**Protein composition of the washed membrane-enriched fraction of Synechocystis sp. PCC 6803 grown without NaCl [1-400 of 1603]**

Synechocystis sp. PCC 6803 cells grown in NaCl-free medium were broken with glass beads, cleared of debris at low speed, and spun at high speed to pellet membranes. The pellet was washed with high-salt and high-pH buffers to remove loosely bound proteins before analysis. In cyanobacteria this fraction is dominated by thylakoid membranes, which carry the photosystems and attached phycobilisome antennae.

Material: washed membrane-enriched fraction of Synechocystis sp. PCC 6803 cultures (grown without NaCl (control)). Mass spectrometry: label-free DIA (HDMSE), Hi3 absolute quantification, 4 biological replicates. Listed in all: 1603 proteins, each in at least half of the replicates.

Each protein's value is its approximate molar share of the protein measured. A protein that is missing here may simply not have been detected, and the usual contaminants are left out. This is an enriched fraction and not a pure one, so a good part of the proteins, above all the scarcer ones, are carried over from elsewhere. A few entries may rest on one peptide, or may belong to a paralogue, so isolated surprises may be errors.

gene	protein	share (ppm)
cpcC1	Phycobilisome 32.1 kDa linker polypeptide, phycocyanin-associated, rod 1	28000
apcE	Phycobiliprotein ApcE	20000
cpcA	C-phycocyanin alpha subunit	18000
tuf	Elongation factor Tu	14000
cpcB	C-phycocyanin beta subunit	14000
psaL	Photosystem I reaction center subunit XI	14000
psaF	Photosystem I reaction center subunit III	14000
psaD	Photosystem I reaction center subunit II	14000
psbB	Photosystem II CP47 reaction center protein	14000
psaE	Photosystem I reaction center subunit IV	14000
apcB	Allophycocyanin beta chain	13000
slr0447	Negative aliphatic amidase regulator	11000
psaC	Photosystem I iron-sulfur center	11000
psaB	Photosystem I P700 chlorophyll a apoprotein A2	8700
psbD	Photosystem II D2 protein	8700
cpcG	Phycobilisome rod-core linker polypeptide CpcG	8200
sll1338	Sll1338 protein	8000
psbC	Photosystem II CP43 reaction center protein	7900
atpD	ATP synthase subunit beta	7400
psbE	Cytochrome b559 subunit alpha	7400
petA	Cytochrome f	7200
cbbL	Ribulose bisphosphate carboxylase large chain	6400
psbQ	CyanoQ	6400
gap2	Glyceraldehyde-3-phosphate dehydrogenase 2	6200
slr1963	Orange carotenoid-binding protein	6200
ccmM	Carboxysome assembly protein CcmM	6200
slr1841	Slr1841 protein	6100
nrtA	Nitrate/nitrite binding protein NrtA	5400
slr2094	D-fructose 1,6-bisphosphatase class 2/sedoheptulose 1,7-bisphosphatase	5300
atpA	ATP synthase subunit alpha	5300
slr0244	Slr0244 protein	5200
petH	Ferredoxin--NADP reductase	5100
apcA	Allophycocyanin alpha chain	4800
cpcC2	Phycobilisome 32.1 kDa linker polypeptide, phycocyanin-associated, rod 2	4700
cbbS	Ribulose bisphosphate carboxylase small subunit	4500
sll1130	Sll1130 protein	4500
ccmK2	Carboxysome shell protein CcmK2	4100
psbA2	Photosystem II protein D1 2	4000
apcD	Allophycocyanin subunit alpha-B	3900
slr1908	Slr1908 protein	3800
psb27	Photosystem II lipoprotein Psb27	3700
sll1106	Sll1106 protein	3600
fbaA	Fructose-bisphosphate aldolase class 2	3600
slr0483	Slr0483 protein	3400
prk	Phosphoribulokinase	3300
sll1621	Peroxiredoxin sll1621	3300
groEL1	Chaperonin GroEL 1	3300
hpf	Ribosome hibernation promotion factor	3200
psaA	Photosystem I P700 chlorophyll a apoprotein A1	3200
serA	D-3-phosphoglycerate dehydrogenase	3200
slr0288	Glutamate--ammonia ligase	3100
fusA	Elongation factor G 1	3000
ccmK1	Carboxysome shell protein CcmK1	3000
petD	Cytochrome b6-f complex subunit 4	3000
petB	Cytochrome b6	3000
slr1506	Slr1506 protein	2800
cpcL	Photosystem I-associated linker protein CpcL	2700
slr1198	Rehydrin	2600
atpH	ATP synthase subunit delta	2600
rplB	Large ribosomal subunit protein uL2	2600
sll1536	Molybdopterin biosynthesis MoeB protein	2600
sll1070	Transketolase (EC 2.2.1.1)	2600
clpR	Putative ATP-dependent Clp protease proteolytic subunit-like	2600
sll1721	Pyruvate dehydrogenase E1 component subunit beta (EC 1.2.4.1)	2500
zwf	Glucose-6-phosphate 1-dehydrogenase	2500
ilvC	Ketol-acid reductoisomerase (NADP(+))	2400
pgk	Phosphoglycerate kinase	2400
sll0822	Sll0822 protein	2400
apcF	Allophycocyanin subunit beta-18	2300
argG	Argininosuccinate synthase	2300
slr2072	L-threonine dehydratase (EC 4.3.1.19) (Threonine deaminase)	2300
groEL2	Chaperonin GroEL 2	2200
clpP3	Probable ATP-dependent Clp protease proteolytic subunit 3	2200
atpF	ATP synthase subunit b	2200
slr1020	Sulfolipid biosynthesis protein SqdB	2200
rplK	Large ribosomal subunit protein uL11	2100
ftsH4	ATP-dependent zinc metalloprotease FtsH 4	2100
slr0552	Slr0552 protein	2100
ndhA	NAD(P)H-quinone oxidoreductase subunit 1	2100
atpG	ATP synthase gamma chain	2100
rpsB	Small ribosomal subunit protein uS2	2000
rps1A	Small ribosomal subunit protein bS1A	2000
cpcD	Phycobilisome 8.9 kDa linker polypeptide, phycocyanin-associated, rod	2000
rpsC	Small ribosomal subunit protein uS3	2000
fabI	Enoyl-[acyl-carrier-protein] reductase [NADH] FabI	2000
slr1128	Uncharacterized protein slr1128	2000
rplX	Large ribosomal subunit protein uL24	2000
flpA	Protein FLAP1 homolog A	1900
chlP	Geranylgeranyl diphosphate reductase	1900
serS	Serine--tRNA ligase	1900
sll0020	ATP-dependent Clp protease regulatory subunit	1900
yidC	Membrane protein insertase YidC	1900
slr0151	Slr0151 protein	1900
por	Light-dependent protochlorophyllide reductase	1800
slr0947	OmpR subfamily	1800
slr0559	Periplasmic binding protein of ABC transporter for natural amino acids	1800
sll0576	HrEpiB	1800
dnaK2	Chaperone protein DnaK2	1700
slr1934	Pyruvate dehydrogenase E1 component subunit alpha (EC 1.2.4.1)	1700
psbO	Photosystem II extrinsic protein O	1700
dapB	4-hydroxy-tetrahydrodipicolinate reductase	1700
sll0359	Sll0359 protein	1700
petC2	Cytochrome b6-f complex iron-sulfur subunit 2	1700
sll1841	Dihydrolipoamide acetyltransferase component of pyruvate dehydrogenase complex (EC 2.3.1.-)	1600
sll0726	Phosphoglucomutase	1600
glyS	Glycine--tRNA ligase beta subunit	1600
rpoA	DNA-directed RNA polymerase subunit alpha	1600
ccmK4	Carboxysome shell protein CcmK4	1600
rpoB	DNA-directed RNA polymerase subunit beta	1600
opcA	Putative OxPP cycle protein OpcA	1600
sll1533	Twitching mobility protein	1600
pnp	Polyribonucleotide nucleotidyltransferase	1600
ftsH2	ATP-dependent zinc metalloprotease FtsH 2	1600
sll1665	Sll1665 protein	1500
atpF2	ATP synthase subunit b'	1500
rplE	Large ribosomal subunit protein uL5	1500
infB	Translation initiation factor IF-2	1500
slr0006	Slr0006 protein	1500
pbsA1	Heme oxygenase 1	1500
slr1367	Alpha-1,4 glucan phosphorylase (EC 2.4.1.1)	1500
gatA	Glutamyl-tRNA(Gln) amidotransferase subunit A	1500
rpoC1	DNA-directed RNA polymerase subunit gamma	1400
ndhH	NAD(P)H-quinone oxidoreductase subunit H	1400
hemF	Oxygen-dependent coproporphyrinogen-III oxidase	1400
glnB	Nitrogen regulatory protein P-II	1400
sir	Sulfite reductase [ferredoxin]	1400
glyA	Serine hydroxymethyltransferase	1400
chlI	Magnesium-chelatase subunit ChlI	1400
fusB	Elongation factor G 2	1400
sll1181	HlyD family of secretion proteins	1400
sll0180	Sll0180 protein	1400
sll1526	Uncharacterized protein sll1526	1300
tal	Transaldolase	1300
ycf48	Photosystem II assembly lipoprotein Ycf48	1300
sll1390	Sll1390 protein	1300
psbP	CyanoP	1300
ispG	4-hydroxy-3-methylbut-2-en-1-yl diphosphate synthase (ferredoxin)	1300
slr1416	MorR protein	1300
tsf	Elongation factor Ts	1300
leuS	Leucine--tRNA ligase	1300
sll0108	Putative ammonium transporter sll0108	1300
sll1545	Glutathione S-transferase	1300
ftsH3	ATP-dependent zinc metalloprotease FtsH 3	1300
sll1654	Universal stress protein Sll1654	1300
slr2024	CheY subfamily	1300
rub	Rubredoxin	1300
gnd	6-phosphogluconate dehydrogenase, decarboxylating	1200
rpsE	Small ribosomal subunit protein uS5	1200
slr0743	Transcription termination/antitermination protein NusA	1200
ftsZ	Cell division protein FtsZ	1200
slr0695	Slr0695 protein	1200
sll1180	HlyB family	1200
slr0891	N-acetylmuramoyl-L-alanine amidase	1200
cphA	Cyanophycin synthetase	1200
aspS	Aspartate--tRNA(Asp/Asn) ligase	1200
argZ	Bifunctional arginine dihydrolase/ornithine cyclodeaminase ArgZ	1200
sll0041	Putative methyl-accepting chemotaxis protein sll0041	1200
purA	Adenylosuccinate synthetase	1200
slr0049	Carboxyaminopropylagmatine dehydrogenase	1200
slr0039	Uncharacterized protein slr0039	1200
sll1294	PilJ protein	1200
rpiA	Ribose-5-phosphate isomerase A	1200
lexA	Transcription regulator LexA	1200
leuC	3-isopropylmalate dehydratase large subunit	1200
sll1561	Delta-1-pyrroline-5-carboxylate dehydrogenase	1200
rpoC2	DNA-directed RNA polymerase subunit beta'	1100
secA	Protein translocase subunit SecA	1100
glgA1	Glycogen synthase 1	1100
pheT	Phenylalanine--tRNA ligase beta subunit	1100
slr1277	General secretion pathway protein D	1100
slr0670	Slr0670 protein	1100
hemH	Ferrochelatase	1100
purH	Bifunctional purine biosynthesis protein PurH	1100
rpsJ	Small ribosomal subunit protein uS10	1100
gatB	Aspartyl/glutamyl-tRNA(Asn/Gln) amidotransferase subunit B	1100
ycf4	Photosystem I assembly protein Ycf4	1100
pyk2	Pyruvate kinase 2	1100
slr0161	Twitching motility protein	1100
acsF1	Magnesium-protoporphyrin IX monomethyl ester [oxidative] cyclase 1	1100
trxA	Thioredoxin	1100
pyrH	Uridylate kinase	1100
slr1590	Slr1590 protein	1100
sll0272	Sll0272 protein	1100
secE	Protein translocase subunit SecE	1100
slr1274	Membrane protein	1100
argS	Arginine--tRNA ligase	1100
folE	GTP cyclohydrolase 1	1100
slr2088	Acetolactate synthase (EC 2.2.1.6)	1100
gltB	Ferredoxin-dependent glutamate synthase 1	1100
rpsG	Small ribosomal subunit protein uS7	1100
slr1342	Slr1342 protein	1000
rplA	Large ribosomal subunit protein uL1	1000
slr1540	Slr1540 protein	1000
rplJ	Large ribosomal subunit protein uL10	1000
recA	Protein RecA	1000
guaA	GMP synthase [glutamine-hydrolyzing]	1000
psb28	Photosystem II reaction center Psb28 protein	1000
rplP	Large ribosomal subunit protein uL16	1000
trpB	Tryptophan synthase beta chain	1000
slr0955	Uncharacterized tRNA/rRNA methyltransferase slr0955	1000
sll0430	Chaperone protein HtpG	1000
slr0606	Slr0606 protein	1000
sll0830	Elongation factor G-like protein	990
sll0755	Putative peroxiredoxin sll0755	980
slr1239	Pyridine nucleotide transhydrogenase alpha subunit	970
slr0144	Slr0144 protein	970
trpA	Tryptophan synthase alpha chain	970
purF	Amidophosphoribosyltransferase	960
asd	Aspartate-semialdehyde dehydrogenase	960
atpB	ATP synthase subunit a	950
sll0518	Sll0518 protein	950
acsA	Acetyl-coenzyme A synthetase	950
pgl	6-phosphogluconolactonase	940
slr0731	Slr0731 protein	920
minD	Septum site-determining protein MinD	920
hemL	Glutamate-1-semialdehyde 2,1-aminomutase	920
slr1276	Slr1276 protein	910
sll0456	Sll0456 protein	910
slr0322	CheA like protein	910
glgB	1,4-alpha-glucan branching enzyme GlgB	910
ilvH	Acetolactate synthase small subunit	910
rnj	Ribonuclease J	910
sll0245	Ribosome-binding ATPase YchF	900
sll0680	Phosphate-binding protein	900
slr0013	Slr0013 protein	900
slr0809	dTDP-glucose 4-6-dehydratase	900
sll1694	General secretion pathway protein G	900
gltA	Citrate synthase	900
slr1223	Epimerase family protein slr1223	900
sll1873	Sll1873 protein	900
slr0149	Slr0149 protein	900
sll1825	Aklaviketone reductase	890
sll1213	GDP-L-fucose synthase (EC 1.1.1.271) (GDP-4-keto-6-deoxy-D-mannose-3,5-epimerase-4-reductase)	890
slr0051	Carbonic anhydrase	890
argB	Acetylglutamate kinase	890
slr1270	Slr1270 protein	890
slr1055	Mg-chelatase subunit ChlH	880
sll1830	Sll1830 protein	880
rne	Ribonuclease E	880
sll0053	Biotin carboxylase (EC 6.3.4.14) (EC 6.4.1.2)	870
slr0869	Slr0869 protein	870
dxr	1-deoxy-D-xylulose 5-phosphate reductoisomerase	870
dnaK1	Chaperone protein dnaK1	860
fabG	3-oxoacyl-[acyl-carrier-protein] reductase	860
rplL	Large ribosomal subunit protein bL12	860
zam	Acetazolamide conferring resistance protein zam	860
secD	Protein translocase subunit SecD	860
slr1702	Slr1702 protein	850
dxs	1-deoxy-D-xylulose-5-phosphate synthase	850
slr0063	General secretion pathway protein E	850
rpsK	Small ribosomal subunit protein uS11	850
sll1688	Threonine synthase	840
rpsH	Small ribosomal subunit protein uS8	840
slr0146	Slr0146 protein	830
slr0909	Slr0909 protein	830
slr1106	Prohibitin	830
slr0038	Slr0038 protein	830
sll1757	Sll1757 protein	830
slr0755	Slr0755 protein	820
clpP2	ATP-dependent Clp protease proteolytic subunit 2	820
ndhN	NAD(P)H-quinone oxidoreductase subunit N	810
ccaA	Carbonic anhydrase	810
sll0067	Glutathione S-transferase	800
ndhK1	NAD(P)H-quinone oxidoreductase subunit K 1	800
hup	DNA-binding protein HU	800
hemC	Porphobilinogen deaminase	800
psaK2	Photosystem I reaction center subunit PsaK 2	800
sat	Sulfate adenylyltransferase	800
rpsN	Small ribosomal subunit protein uS14	790
adk1	Adenylate kinase 1	790
slr0609	47 kD protein	790
slr1624	Slr1624 protein	790
sll0934	Carboxysome formation protein	790
gyrA	DNA gyrase subunit A	780
ileS	Isoleucine--tRNA ligase	780
nusG	Transcription termination/antitermination protein NusG	780
sll1218	Ycf39 protein	780
sll0408	Putative thylakoid lumen peptidyl-prolyl cis-trans isomerase sll0408	780
glnA	Glutamine synthetase	780
slr1619	Slr1619 protein	770
slr1763	Slr1763 protein	770
dnaN	Beta sliding clamp	770
rplQ	Large ribosomal subunit protein bL17	770
hemE	Uroporphyrinogen decarboxylase	770
sll0505	Diadenylate cyclase (DAC) (EC 2.7.7.85) (Cyclic-di-AMP synthase) (c-di-AMP synthase)	760
slr0171	Ycf37 gene product	760
sll1220	Potential NAD-reducing hydrogenase subunit	760
ndhJ	NAD(P)H-quinone oxidoreductase subunit J	750
ndhG	NAD(P)H-quinone oxidoreductase chain 6	750
bipA	Large ribosomal subunit assembly factor BipA	750
accA	Acetyl-coenzyme A carboxylase carboxyl transferase subunit alpha	750
tig	Trigger factor	740
sll1268	Sll1268 protein	740
clpP1	ATP-dependent Clp protease proteolytic subunit 1	740
slr0420	Slr0420 protein	740
mtnA	Methylthioribose-1-phosphate isomerase	730
slr2070	Slr2070 protein	730
sll1189	Glycolate oxidase subunit GlcE	730
slr1780	Ycf54-like protein	730
sll1212	GDP-mannose 4,6-dehydratase (EC 4.2.1.47) (GDP-D-mannose dehydratase)	730
rbcR	Probable RuBisCO transcriptional regulator	730
purL	Phosphoribosylformylglycinamidine synthase subunit PurL	730
glmS	Glutamine--fructose-6-phosphate aminotransferase [isomerizing]	720
sll0553	Sll0553 protein	720
pheS	Phenylalanine--tRNA ligase alpha subunit	710
sll0735	Sll0735 protein	710
slr0962	Slr0962 protein	710
comB	Probable 2-phosphosulfolactate phosphatase	710
alaS	Alanine--tRNA ligase	700
rplC	Large ribosomal subunit protein uL3	700
aroC	Chorismate synthase	700
rpsD	Small ribosomal subunit protein uS4	700
ppc	Phosphoenolpyruvate carboxylase	700
valS	Valine--tRNA ligase	700
dnaJ1	Chaperone protein DnaJ 1	700
dfa1	Diflavin flavoprotein A 1	700
cysC	Probable adenylyl-sulfate kinase	690
cpcT	Chromophore lyase CpcT/CpeT	690
slr1470	Slr1470 protein	690
slr0147	Slr0147 protein	690
slr0075	Probable ATP-dependent transporter slr0075	690
rplW	Large ribosomal subunit protein uL23	690
slr1926	Slr1926 protein	680
sll0470	Sll0470 protein	680
katG	Catalase-peroxidase	680
sll1961	Sll1961 protein	680
sll2002	Sll2002 protein	680
sll0227	Probable peptidyl-prolyl cis-trans isomerase sll0227	670
chlM	Magnesium-protoporphyrin O-methyltransferase	670
chlD	Magnesium-chelatase subunit ChlD	670
ndhI	NAD(P)H-quinone oxidoreductase subunit I	660
slr0942	Aldo/keto reductase slr0942	660
slr1103	Slr1103 protein	660
ndhD1	NAD(P)H-quinone oxidoreductase chain 4-1	660
acnB	Aconitate hydratase B	660
slr0739	Geranylgeranyl pyrophosphate synthase	650
trpS	Tryptophan--tRNA ligase	640
ycf39	Photosystem II assembly factor Ycf39	640
slr0923	Probable small ribosomal subunit protein cS23	640
thrS	Threonine--tRNA ligase	640
slr1322	Metalloprotease slr1322	640
slr1272	Slr1272 protein	640
rplN	Large ribosomal subunit protein uL14	630
slr1044	Methyl-accepting chemotaxis protein	630
sll1270	Glutamine-binding periplasmic protein/glutamine transport system permease protein	630
sll1559	Soluble hydrogenase 42 kD subunit	630
mdh	Malate dehydrogenase	630
gcvT	Aminomethyltransferase	630
nhaS1	Low-affinity Na(+)/H(+) antiporter NhaS1	630
sll1784	Sll1784 protein	630
sll1033	Sll1033 protein	630
nrtC	Nitrate import ATP-binding protein NrtC	620
slr0260	Cob(I)alamin adenosyltransferase	620
trpD	Anthranilate phosphoribosyltransferase	620
cphB	Cyanophycinase	620
slr1794	Slr1794 protein	620
slr0374	Cell division cycle protein	620
hisD	Histidinol dehydrogenase	620
sll1021	Flotillin family inner membrane protein sll1021	620
rplV	Large ribosomal subunit protein uL22	620
lysA	Diaminopimelate decarboxylase	610
gyrB	DNA gyrase subunit B	610
sll1306	Sll1306 protein	610
slr0369	Cation or drug efflux system protein	610
slr0163	Pilin biogenesis protein	610
eno	Enolase	610
slr0898	Ferredoxin--nitrite reductase	600
ffh	Signal recognition particle protein	600
carB	Carbamoyl phosphate synthase large chain	600
mrp	Iron-sulfur cluster carrier protein	600
sll1027	NADH-glutamate synthase small subunit	600
slr1104	Slr1104 protein	600
glgA2	Probable glycogen synthase 2	590
mscL	Large-conductance mechanosensitive channel	590
slr0575	Thylakoid membrane protein slr0575	590
slr0583	Slr0583 protein	590
slr6102	Type I restriction enzyme R Protein (EC 3.1.21.3)	590
slr0769	Slr0769 protein	580
dfa3	Putative diflavin flavoprotein A 3	580
slr1923	Slr1923 protein	580
ssl2874	Putative regulatory protein ssl2874	570
fabF	3-oxoacyl-[acyl-carrier-protein] synthase 2	570
lpxD	UDP-3-O-acylglucosamine N-acyltransferase	570
ahcY	Adenosylhomocysteinase	570
sll1837	Sll1837 protein	570
futA1	Iron uptake protein A1	570
slr1617	Slr1617 protein	570
sll1663	Sll1663 protein	570
slr0193	RNA-binding protein	570
slr1227	Chloroplast import-associated channel IAP75	570
rpe	Ribulose-phosphate 3-epimerase	560
slr1853	Slr1853 protein	560
dapF	Diaminopimelate epimerase	560
leuA	2-isopropylmalate synthase	560
metK	S-adenosylmethionine synthase	560
sll0529	Sll0529 protein	560
sll1456	Sll1456 protein	560
prs	Ribose-phosphate pyrophosphokinase	560
slr0431	Slr0431 protein	560
sll1004	Sll1004 protein	550

Photosystem I and II subunits, ATP synthase and the phycobilisome core-membrane linker ApcE rank highly, consistent with thylakoid membranes. Despite the washes, abundant soluble proteins such as elongation factor Tu, RuBisCO and carboxysome proteins remain prominent, so this is an enrichment rather than a pure membrane preparation.